== Mitochondrial pyruvate carrier (MPC1), Equus caballus ==

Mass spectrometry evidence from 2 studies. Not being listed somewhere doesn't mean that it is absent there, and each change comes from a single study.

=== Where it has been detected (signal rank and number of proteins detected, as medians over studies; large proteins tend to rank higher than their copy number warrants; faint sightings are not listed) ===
  left atrium | no. 1400 of 3100 (1 study)
  right atrium | no. 1400 of 3000 (1 study)
  left ventricle | no. 1700 of 3600 (2 studies, 1100 to 2300)